Vitis vinifera VITISV_007438, Proteasome subunit alpha type

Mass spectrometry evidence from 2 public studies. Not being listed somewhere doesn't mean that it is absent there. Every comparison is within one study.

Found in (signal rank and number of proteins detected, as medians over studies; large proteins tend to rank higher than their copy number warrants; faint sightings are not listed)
leaf petiole (Vitis vinifera with Grapevine red blotch virus)  rank 260 of 4000 (1 study)
leaf petiole  rank 290 of 3900 (1 study)
berry skin  rank 180 of 1000 (1 study)
berry skin (Vitis vinifera with Vitis labrusca)  rank 170 of 820 (1 study)
berry skin (Vitis vinifera with Vitis berlandieri with Vitis riparia)  rank 200 of 1000 (1 study)
leaf  rank 480 of 2900 (1 study)
young leaf (Vitis vinifera with Grapevine red blotch virus)  rank 440 of 2400 (1 study)
leaf (Vitis vinifera with Grapevine red blotch virus)  rank 510 of 3000 (1 study)
young leaf  rank 520 of 2400 (1 study)